Title: REN, Renin, Homo sapiens

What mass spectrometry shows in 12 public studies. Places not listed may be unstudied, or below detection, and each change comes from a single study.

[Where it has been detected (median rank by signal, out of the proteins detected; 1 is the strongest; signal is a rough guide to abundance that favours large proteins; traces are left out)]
• amniotic fluid; rank 560 of 1700 (2 studies, 520 to 600)
• uterine fluid; rank 1000 of 2400 (1 study)
• intestinal organoid monolayers (Homo sapiens with microbial community); rank 3200 of 6300 (1 study)
• colon organoids; rank 3600 of 6800 (1 study)

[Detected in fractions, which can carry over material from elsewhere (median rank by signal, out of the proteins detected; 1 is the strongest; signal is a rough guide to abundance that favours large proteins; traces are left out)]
• COLO 205 cells, culture medium; rank 440 of 2200 (1 study)
• colorectal cancer organoids, culture medium; rank 600 of 3700 (1 study)
• amniotic fluid, extracellular vesicles; rank 720 of 3400 (2 studies, 490 to 940)

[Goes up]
• microsatellite stable colorectal cancer vs healthy colon, in newly synthesized secreted proteins in culture medium of patient-derived colon organoids: 500-fold (n=3)
• hypoxia vs normoxia, both at pH 7.4, in human SW1222 colorectal cancer cells: quantified only in hypoxia pH 7.4 (n=3)

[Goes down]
• term vs second trimester gestation, in extracellular vesicles isolated from human amniotic fluid: 2.9-fold (n=6)
• LIN28A overexpression vs empty vector, in human K562 cells stably transduced with a lentiviral vector: 1.7-fold (n=3)